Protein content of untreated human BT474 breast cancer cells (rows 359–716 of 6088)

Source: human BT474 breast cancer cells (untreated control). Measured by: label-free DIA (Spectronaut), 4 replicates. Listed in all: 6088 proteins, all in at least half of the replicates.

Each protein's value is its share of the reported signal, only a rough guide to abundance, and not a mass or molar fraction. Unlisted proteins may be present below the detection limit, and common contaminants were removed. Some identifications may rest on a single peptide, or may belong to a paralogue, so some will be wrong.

RPL36 (Large ribosomal subunit protein eL36): 0.05%; C1QBP (Complement component 1 Q subcomponent-binding protein, mitochondrial): 0.05%; BUB3 (Mitotic checkpoint protein BUB3): 0.05%; RPL35A (Large ribosomal subunit protein eL33): 0.05%; DNAJC9 (DnaJ homolog subfamily C member 9): 0.05%; SND1 (Staphylococcal nuclease domain-containing protein 1): 0.05%; CAP1 (Adenylyl cyclase-associated protein 1): 0.049%; CSTF3 (Cleavage stimulation factor subunit 3): 0.049%; CCT4 (T-complex protein 1 subunit delta): 0.049%; YBX1 (Y-box-binding protein 1): 0.049%; ATIC (Bifunctional purine biosynthesis protein ATIC): 0.049%; RPL12 (Large ribosomal subunit protein uL11): 0.049%.
RPL13 (Large ribosomal subunit protein eL13): 0.049%; CCT5 (T-complex protein 1 subunit epsilon): 0.049%; VAPB (Vesicle-associated membrane protein-associated protein B/C): 0.049%; VPS35 (Vacuolar protein sorting-associated protein 35): 0.049%; HSPA1L (Heat shock 70 kDa protein 1-like): 0.049%; SUMO3 (Small ubiquitin-related modifier 3): 0.049%; AGR3 (Anterior gradient protein 3): 0.048%; ADH5 (Alcohol dehydrogenase class-3): 0.048%; USP5 (Ubiquitin carboxyl-terminal hydrolase 5): 0.048%; SNRPB/SNRPN (Small nuclear ribonucleoprotein-associated proteins B and B'): 0.048%; DPP3 (Dipeptidyl peptidase 3): 0.048%; RPL7A (Large ribosomal subunit protein eL8): 0.047%.
PFKL (ATP-dependent 6-phosphofructokinase, liver type): 0.047%; SMS (Spermine synthase): 0.047%; UBE2M (NEDD8-conjugating enzyme Ubc12): 0.047%; PTBP1 (Polypyrimidine tract-binding protein 1): 0.047%; DARS1 (Aspartate--tRNA ligase, cytoplasmic): 0.047%; PPP2R1A (Serine/threonine-protein phosphatase 2A 65 kDa regulatory subunit A alpha isoform): 0.047%; TARS1 (Threonine--tRNA ligase 1, cytoplasmic): 0.047%; SEC24B (Protein transport protein Sec24B): 0.047%; CAPNS1 (Calpain small subunit 1): 0.047%; DUT (Deoxyuridine 5'-triphosphate nucleotidohydrolase, mitochondrial): 0.046%; DDT (D-dopachrome decarboxylase): 0.046%; FUCA2 (Plasma alpha-L-fucosidase): 0.046%.
PSMC5 (26S proteasome regulatory subunit 8): 0.046%; MCM7 (DNA replication licensing factor MCM7): 0.046%; NCKAP1 (Nck-associated protein 1): 0.046%; RPL4 (Large ribosomal subunit protein uL4): 0.046%; HINT1 (Adenosine 5'-monophosphoramidase HINT1): 0.046%; UTP14A (U3 small nucleolar RNA-associated protein 14 homolog A): 0.046%; PSMD5 (26S proteasome non-ATPase regulatory subunit 5): 0.046%; ESYT1 (Extended synaptotagmin-1): 0.045%; DDX1 (ATP-dependent RNA helicase DDX1): 0.045%; USP14 (Ubiquitin carboxyl-terminal hydrolase 14): 0.045%; RAE1 (mRNA export factor RAE1): 0.045%; BZW1 (eIF5-mimic protein 2): 0.045%.
PSMA3 (Proteasome subunit alpha type-3): 0.045%; KHDRBS1 (KH domain-containing, RNA-binding, signal transduction-associated protein 1): 0.045%; DDX3X (ATP-dependent RNA helicase DDX3X): 0.045%; YARS1 (Tyrosine--tRNA ligase, cytoplasmic): 0.045%; PSMB3 (Proteasome subunit beta type-3): 0.045%; RPL32 (Large ribosomal subunit protein eL32): 0.045%; RPS7 (Small ribosomal subunit protein eS7): 0.045%; UBE2K (Ubiquitin-conjugating enzyme E2 K): 0.044%; U2AF2 (Splicing factor U2AF 65 kDa subunit): 0.044%; PAICS (Bifunctional phosphoribosylaminoimidazole carboxylase/phosphoribosylaminoimidazole succinocarboxamide synthetase): 0.044%; RARS1 (Arginine--tRNA ligase, cytoplasmic): 0.044%; FKBP1A (Peptidyl-prolyl cis-trans isomerase FKBP1A): 0.044%.
PSMB4 (Proteasome subunit beta type-4): 0.044%; PPP1CA (Serine/threonine-protein phosphatase PP1-alpha catalytic subunit): 0.044%; MCM3 (DNA replication licensing factor MCM3): 0.044%; LSM3 (U6 snRNA-associated Sm-like protein LSm3): 0.044%; UGDH (UDP-glucose 6-dehydrogenase): 0.044%; HMGCS1 (Hydroxymethylglutaryl-CoA synthase, cytoplasmic): 0.044%; NAPRT (Nicotinate phosphoribosyltransferase): 0.043%; ETFA (Electron transfer flavoprotein subunit alpha, mitochondrial): 0.043%; BANF1 (Barrier-to-autointegration factor): 0.043%; ERBB2 (Receptor tyrosine-protein kinase erbB-2): 0.043%; PRKDC (DNA-dependent protein kinase catalytic subunit): 0.043%; FEN1 (Flap endonuclease 1): 0.043%.
RPL5 (Large ribosomal subunit protein uL18): 0.043%; PSMB2 (Proteasome subunit beta type-2): 0.043%; CMBL (Carboxymethylenebutenolidase homolog): 0.043%; PSMB7 (Proteasome subunit beta type-7): 0.043%; EIF4G1 (Eukaryotic translation initiation factor 4 gamma 1): 0.043%; HSPA4 (Heat shock 70 kDa protein 4): 0.042%; CRAT (Carnitine O-acetyltransferase): 0.042%; FAU (Ubiquitin-like FUBI-ribosomal protein eS30 fusion protein): 0.042%; PFN2 (Profilin-2): 0.042%; RIOK1 (Serine/threonine-protein kinase RIO1): 0.042%; NAMPT (Nicotinamide phosphoribosyltransferase): 0.042%; ST13 (Hsc70-interacting protein): 0.042%.
GSTM3 (Glutathione S-transferase Mu 3): 0.042%; RPL17 (Large ribosomal subunit protein uL22): 0.042%; ANXA7 (Annexin A7): 0.041%; NEDD8 (Ubiquitin-like protein NEDD8): 0.041%; FBP2 (Fructose-1,6-bisphosphatase isozyme 2): 0.041%; SELENBP1 (Methanethiol oxidase): 0.041%; ERP29 (Endoplasmic reticulum resident protein 29): 0.041%; PNP (Purine nucleoside phosphorylase): 0.041%; CMPK1 (UMP-CMP kinase): 0.04%; HDGF (Hepatoma-derived growth factor): 0.04%; RPL23A (Large ribosomal subunit protein uL23): 0.04%; EIF4B (Eukaryotic translation initiation factor 4B): 0.04%.
GARS1 (Glycine--tRNA ligase): 0.04%; GABPB1 (GA-binding protein subunit beta-1): 0.04%; PPP2CB (Serine/threonine-protein phosphatase 2A catalytic subunit beta isoform): 0.04%; EIF3C (Eukaryotic translation initiation factor 3 subunit C): 0.04%; BZW2 (eIF5-mimic protein 1): 0.04%; RNH1 (Ribonuclease inhibitor): 0.04%; NUDT3 (Diphosphoinositol polyphosphate phosphohydrolase 1): 0.04%; EIF5 (Eukaryotic translation initiation factor 5): 0.04%; LRRC59 (Leucine-rich repeat-containing protein 59): 0.04%; DLST (Dihydrolipoyllysine-residue succinyltransferase component of 2-oxoglutarate dehydrogenase complex, mitochondrial): 0.039%; ECH1 (Delta(3,5)-Delta(2,4)-dienoyl-CoA isomerase, mitochondrial): 0.039%; XPO1 (Exportin-1): 0.039%.
GLOD4 (Glyoxalase domain-containing protein 4): 0.039%; DHX9 (ATP-dependent RNA helicase A): 0.039%; HADHB (Trifunctional enzyme subunit beta, mitochondrial): 0.039%; ETHE1 (Persulfide dioxygenase ETHE1, mitochondrial): 0.039%; MACROD1 (ADP-ribose glycohydrolase MACROD1): 0.039%; DNM2 (Dynamin-2): 0.039%; DHX15 (ATP-dependent RNA helicase DHX15): 0.039%; DMXL1 (DmX-like protein 1): 0.039%; FH (Fumarate hydratase, mitochondrial): 0.038%; YWHAH (14-3-3 protein eta): 0.038%; LMNA (Prelamin-A/C): 0.038%; GANAB (Neutral alpha-glucosidase AB): 0.038%.
GOT1 (Aspartate aminotransferase, cytoplasmic): 0.038%; ASAH1 (Acid ceramidase): 0.038%; IPO7 (Importin-7): 0.038%; TSTD1 (Thiosulfate:glutathione sulfurtransferase): 0.038%; AP1M1 (AP-1 complex subunit mu-1): 0.038%; FLNB (Filamin-B): 0.038%; TPT1 (Translationally-controlled tumor protein): 0.037%; ADSS2 (Adenylosuccinate synthetase isozyme 2): 0.037%; ACTR3 (Actin-related protein 3): 0.037%; CTNNA1 (Catenin alpha-1): 0.037%; SEPTIN11 (Septin-11): 0.037%; CASP3 (Caspase-3): 0.037%.
RPS23 (Small ribosomal subunit protein uS12): 0.037%; RPL24 (Large ribosomal subunit protein eL24): 0.037%; TOMM34 (Mitochondrial import receptor subunit TOM34): 0.037%; HMGB3 (High mobility group protein B3): 0.037%; SEPTIN9 (Septin-9): 0.037%; EIF1AX (Eukaryotic translation initiation factor 1A, X-chromosomal): 0.037%; NXF3 (Nuclear RNA export factor 3): 0.037%; ARCN1 (Coatomer subunit delta): 0.037%; PSMB5 (Proteasome subunit beta type-5): 0.037%; ACP1 (Low molecular weight phosphotyrosine protein phosphatase): 0.037%; EPRS1 (Bifunctional glutamate/proline--tRNA ligase): 0.037%; UBE2I (SUMO-conjugating enzyme UBC9): 0.037%.
MATR3 (Matrin-3): 0.037%; SEPTIN7 (Septin-7): 0.037%; QARS1 (Glutamine--tRNA ligase): 0.036%; PDIA6 (Protein disulfide-isomerase A6): 0.036%; CTTN (Src substrate cortactin): 0.036%; ACTR2 (Actin-related protein 2): 0.036%; DDAH2 (Putative hydrolase DDAH2): 0.036%; EIF2S3 (Eukaryotic translation initiation factor 2 subunit 3): 0.036%; PRPS2 (Ribose-phosphate pyrophosphokinase 2): 0.036%; SSBP1 (Single-stranded DNA-binding protein, mitochondrial): 0.036%; ANXA11 (Annexin A11): 0.036%; PSMC2 (26S proteasome regulatory subunit 7): 0.036%.
SERBP1 (SERPINE1 mRNA-binding protein 1): 0.035%; RPLP1 (Large ribosomal subunit protein P1): 0.035%; TXNDC5 (Thioredoxin domain-containing protein 5): 0.035%; HSP90AB4P (Putative heat shock protein HSP 90-beta 4): 0.035%; PABPN1 (Polyadenylate-binding protein 2): 0.035%; PABPC4 (Polyadenylate-binding protein 4): 0.035%; SHMT2 (Serine hydroxymethyltransferase, mitochondrial): 0.035%; LYPLA1 (Acyl-protein thioesterase 1): 0.035%; SEPTIN2 (Septin-2): 0.035%; TUBB3 (Tubulin beta-3 chain): 0.035%; ZNF706 (Zinc finger protein 706): 0.035%; PAFAH1B2 (Platelet-activating factor acetylhydrolase IB subunit alpha2): 0.035%.
KPNA2 (Importin subunit alpha-1): 0.035%; ETF1 (Eukaryotic peptide chain release factor subunit 1): 0.035%; SYNCRIP (Heterogeneous nuclear ribonucleoprotein Q): 0.035%; SF3B2 (Splicing factor 3B subunit 2): 0.034%; FDPS (Farnesyl pyrophosphate synthase): 0.034%; ANXA4 (Annexin A4): 0.034%; CAPRIN1 (Caprin-1): 0.034%; EWSR1 (RNA-binding protein EWS): 0.034%; RANBP1 (Ran-specific GTPase-activating protein): 0.034%; CSTB (Cystatin-B): 0.034%; DDX6 (Probable ATP-dependent RNA helicase DDX6): 0.034%; WWC3 (Protein WWC3): 0.034%.
RPL28 (Large ribosomal subunit protein eL28): 0.034%; RAB7A (Ras-related protein Rab-7a): 0.034%; NSUN2 (RNA cytosine C(5)-methyltransferase NSUN2): 0.034%; CKMT1A (Creatine kinase U-type, mitochondrial): 0.034%; RPL23 (Large ribosomal subunit protein uL14): 0.034%; CAD (Multifunctional protein CAD): 0.034%; PSMA2 (Proteasome subunit alpha type-2): 0.034%; TUBA3C/TUBA3D (Tubulin alpha-3C chain): 0.033%; COPB2 (Coatomer subunit beta'): 0.033%; CAPN1 (Calpain-1 catalytic subunit): 0.033%; HSPH1 (Heat shock protein 105 kDa): 0.033%; IQGAP1 (Ras GTPase-activating-like protein IQGAP1): 0.033%.
DNAJB1 (DnaJ homolog subfamily B member 1): 0.033%; LRPPRC (Leucine-rich PPR motif-containing protein, mitochondrial): 0.033%; CASP6 (Caspase-6): 0.033%; MCM5 (DNA replication licensing factor MCM5): 0.033%; ADIRF (Adipogenesis regulatory factor): 0.033%; ACOT7 (Cytosolic acyl coenzyme A thioester hydrolase): 0.033%; TPD52L2 (Tumor protein D54): 0.033%; AIMP1 (Aminoacyl tRNA synthase complex-interacting multifunctional protein 1): 0.033%; TOM1L1 (TOM1-like protein 1): 0.033%; RPS26 (Small ribosomal subunit protein eS26): 0.033%; CLTB (Clathrin light chain B): 0.033%; RNASEH2B (Ribonuclease H2 subunit B): 0.033%.
ACO2 (Aconitate hydratase, mitochondrial): 0.033%; DYNLL2 (Dynein light chain 2, cytoplasmic): 0.033%; PUS1 (Pseudouridylate synthase 1 homolog): 0.032%; PPA2 (Inorganic pyrophosphatase 2, mitochondrial): 0.032%; HDAC1 (Histone deacetylase 1): 0.032%; RAB6A (Ras-related protein Rab-6A): 0.032%; APEH (Acylamino-acid-releasing enzyme): 0.032%; GCN1 (Stalled ribosome sensor GCN1): 0.032%; GART (Trifunctional purine biosynthetic protein adenosine-3): 0.032%; JPT2 (Jupiter microtubule associated homolog 2): 0.032%; RPL11 (Large ribosomal subunit protein uL5): 0.032%; PSMD3 (26S proteasome non-ATPase regulatory subunit 3): 0.032%.
COPB1 (Coatomer subunit beta): 0.031%; DSP (Desmoplakin): 0.031%; SCFD1 (Sec1 family domain-containing protein 1): 0.031%; EIF3I (Eukaryotic translation initiation factor 3 subunit I): 0.031%; DDX39B (Spliceosome RNA helicase DDX39B): 0.031%; DBN1 (Drebrin): 0.031%; NIPSNAP1 (Protein NipSnap homolog 1): 0.031%; PARP1 (Poly [ADP-ribose] polymerase 1): 0.031%; SH3BGRL3 (SH3 domain-binding glutamic acid-rich-like protein 3): 0.031%; RTCB (RNA-splicing ligase RtcB homolog): 0.031%; NAP1L1 (Nucleosome assembly protein 1-like 1): 0.031%; KIF1B (Kinesin-like protein KIF1B): 0.031%.
HIBADH (3-hydroxyisobutyrate dehydrogenase, mitochondrial): 0.03%; PAIP1 (Polyadenylate-binding protein-interacting protein 1): 0.03%; AHSA1 (Activator of 90 kDa heat shock protein ATPase homolog 1): 0.03%; RPL29 (Large ribosomal subunit protein eL29): 0.03%; PPME1 (Protein phosphatase methylesterase 1): 0.03%; ACSS2 (Acetyl-coenzyme A synthetase, cytoplasmic): 0.03%; G3BP2 (Ras GTPase-activating protein-binding protein 2): 0.03%; RPL10A (Large ribosomal subunit protein uL1): 0.03%; ECHS1 (Enoyl-CoA hydratase, mitochondrial): 0.03%; LRBA (Lipopolysaccharide-responsive and beige-like anchor protein): 0.03%; RNPEP (Aminopeptidase B): 0.03%; PMVK (Phosphomevalonate kinase): 0.03%.
IPO5 (Importin-5): 0.03%; CBX3 (Chromobox protein homolog 3): 0.03%; SRI (Sorcin): 0.03%; ACACA (Acetyl-CoA carboxylase 1): 0.03%; GFUS (GDP-L-fucose synthase): 0.03%; G3BP1 (Ras GTPase-activating protein-binding protein 1): 0.03%; ARPC2 (Actin-related protein 2/3 complex subunit 2): 0.03%; PGLS (6-phosphogluconolactonase): 0.03%; SUMO1 (Small ubiquitin-related modifier 1): 0.03%; ACSF2 (Medium-chain acyl-CoA ligase ACSF2, mitochondrial): 0.03%; SF3B3 (Splicing factor 3B subunit 3): 0.03%; SRM (Spermidine synthase): 0.029%.
PRORP (Mitochondrial ribonuclease P catalytic subunit): 0.029%; AK2 (Adenylate kinase 2, mitochondrial): 0.029%; ARF1 (ADP-ribosylation factor 1): 0.029%; NAA15 (N-alpha-acetyltransferase 15, NatA auxiliary subunit): 0.029%; DLD (Dihydrolipoyl dehydrogenase, mitochondrial): 0.029%; PRMT5 (Protein arginine N-methyltransferase 5): 0.029%; ARPC1A (Actin-related protein 2/3 complex subunit 1A): 0.029%; ACSL1 (Long-chain-fatty-acid--CoA ligase 1): 0.029%; HMGCS2 (Hydroxymethylglutaryl-CoA synthase, mitochondrial): 0.029%; SNRPGP15/SNRPG (Putative small nuclear ribonucleoprotein G-like protein 15): 0.029%; NUDC (Nuclear migration protein nudC): 0.029%; PPP1CB (Serine/threonine-protein phosphatase PP1-beta catalytic subunit): 0.029%.
RPL3 (Large ribosomal subunit protein uL3): 0.029%; EIF4G2 (Eukaryotic translation initiation factor 4 gamma 2): 0.029%; ARPC5L (Actin-related protein 2/3 complex subunit 5-like protein): 0.029%; CDK1 (Cyclin-dependent kinase 1): 0.029%; ABCE1 (ATP-binding cassette sub-family E member 1): 0.029%; BASP1 (Brain acid soluble protein 1): 0.029%; ALDH18A1 (Delta-1-pyrroline-5-carboxylate synthase): 0.029%; RUVBL1 (RuvB-like 1): 0.028%; CLTA (Clathrin light chain A): 0.028%; CYP11B2 (Cytochrome P450 11B2, mitochondrial): 0.028%; DYNC1H1 (Cytoplasmic dynein 1 heavy chain 1): 0.028%; RPS24 (Small ribosomal subunit protein eS24): 0.028%.
RAB14 (Ras-related protein Rab-14): 0.028%; MVD (Diphosphomevalonate decarboxylase): 0.028%; LAP3 (Cytosol aminopeptidase): 0.028%; SERPINB6 (Serpin B6): 0.028%; OXCT1 (Succinyl-CoA:3-ketoacid coenzyme A transferase 1, mitochondrial): 0.028%; AP1M2 (AP-1 complex subunit mu-2): 0.028%; DYNLL1 (Dynein light chain 1, cytoplasmic): 0.028%; DYNC1LI2 (Cytoplasmic dynein 1 light intermediate chain 2): 0.028%; PDCD6 (Programmed cell death protein 6): 0.028%; PDHA1 (Pyruvate dehydrogenase E1 component subunit alpha, somatic form, mitochondrial): 0.028%; PPP3CB (Serine/threonine-protein phosphatase 2B catalytic subunit beta isoform): 0.028%; SNRPE (Small nuclear ribonucleoprotein E): 0.028%.
SEC13 (Protein SEC13 homolog): 0.028%; PEPD (Xaa-Pro dipeptidase): 0.028%; SF1 (Splicing factor 1): 0.028%; DNAJA1 (DnaJ homolog subfamily A member 1): 0.028%; ARHGAP1 (Rho GTPase-activating protein 1): 0.028%; PCK2 (Phosphoenolpyruvate carboxykinase [GTP], mitochondrial): 0.028%; MAT2A (S-adenosylmethionine synthase isoform type-2): 0.028%; EIF3A (Eukaryotic translation initiation factor 3 subunit A): 0.028%; MTPN (Myotrophin): 0.028%; ARPC3 (Actin-related protein 2/3 complex subunit 3): 0.028%; RPL18A (Large ribosomal subunit protein eL20): 0.028%; ATAD1 (Outer mitochondrial transmembrane helix translocase): 0.027%.
SLIRP (SRA stem-loop-interacting RNA-binding protein, mitochondrial): 0.027%; ADK (Adenosine kinase): 0.027%; AP1G1 (AP-1 complex subunit gamma-1): 0.027%; UBE2V2 (Ubiquitin-conjugating enzyme E2 variant 2): 0.027%; HADHA (Trifunctional enzyme subunit alpha, mitochondrial): 0.027%; EEF1E1 (Eukaryotic translation elongation factor 1 epsilon-1): 0.027%; PUF60 (Poly(U)-binding-splicing factor PUF60): 0.027%; ZFPL1 (Zinc finger protein-like 1): 0.027%; SKP1 (S-phase kinase-associated protein 1): 0.027%; PSMD11 (26S proteasome non-ATPase regulatory subunit 11): 0.027%; RPE (Ribulose-phosphate 3-epimerase): 0.027%; TUBAL3 (Tubulin alpha chain-like 3): 0.027%.
GSPT1 (Eukaryotic peptide chain release factor GTP-binding subunit ERF3A): 0.027%; GNS (N-acetylglucosamine-6-sulfatase): 0.027%; HUWE1 (E3 ubiquitin-protein ligase HUWE1): 0.027%; IDH3B (Isocitrate dehydrogenase [NAD] subunit beta, mitochondrial): 0.027%; PSMC6 (26S proteasome regulatory subunit 10B): 0.027%; ACTR3B (Actin-related protein 3B): 0.027%; VPS4B (Vacuolar protein sorting-associated protein 4B): 0.027%; RBX1 (E3 ubiquitin-protein ligase RBX1): 0.027%; PSMD9 (26S proteasome non-ATPase regulatory subunit 9): 0.027%; PSAT1 (Phosphoserine aminotransferase): 0.027%; PCBP3 (Poly(rC)-binding protein 3): 0.026%; COPG1 (Coatomer subunit gamma-1): 0.026%.
COPZ1 (Coatomer subunit zeta-1): 0.026%; DHX8 (ATP-dependent RNA helicase DHX8): 0.026%; EIF3G (Eukaryotic translation initiation factor 3 subunit G): 0.026%; CCDC6 (Coiled-coil domain-containing protein 6): 0.026%; VCL (Vinculin): 0.026%; CTBP1 (C-terminal-binding protein 1): 0.026%; EHD1 (EH domain-containing protein 1): 0.026%; RAB5A (Ras-related protein Rab-5A): 0.026%; KIF5B (Kinesin-1 heavy chain): 0.026%; ENSA (Alpha-endosulfine): 0.026%; ACTL6A (Actin-like protein 6A): 0.026%; PRDX4 (Peroxiredoxin-4): 0.026%.
MAPK10 (Mitogen-activated protein kinase 10): 0.026%; EIF3J (Eukaryotic translation initiation factor 3 subunit J): 0.026%; STAU1 (Double-stranded RNA-binding protein Staufen homolog 1): 0.026%; PFKP (ATP-dependent 6-phosphofructokinase, platelet type): 0.026%; DDX21 (Nucleolar RNA helicase 2): 0.026%; NSFL1C (NSFL1 cofactor p47): 0.026%; U2AF1 (Splicing factor U2AF 35 kDa subunit): 0.025%; NUDT21 (Cleavage and polyadenylation specificity factor subunit 5): 0.025%; CRABP2 (Cellular retinoic acid-binding protein 2): 0.025%; LGALS3 (Galectin-3): 0.025%; TPR (Nucleoprotein TPR): 0.025%; TRMT112 (Multifunctional methyltransferase subunit TRM112-like protein): 0.025%.
MCTS1 (Malignant T-cell-amplified sequence 1): 0.025%; HARS1 (Histidine--tRNA ligase, cytoplasmic): 0.025%; GET3 (ATPase GET3): 0.025%; CPNE1 (Copine-1): 0.025%; SF3A3 (Splicing factor 3A subunit 3): 0.025%; SNRPD1 (Small nuclear ribonucleoprotein Sm D1): 0.025%; CPSF7 (Cleavage and polyadenylation specificity factor subunit 7): 0.025%; IPO4 (Importin-4): 0.025%; JPT1 (Jupiter microtubule associated homolog 1): 0.025%; APTX (Aprataxin): 0.025%.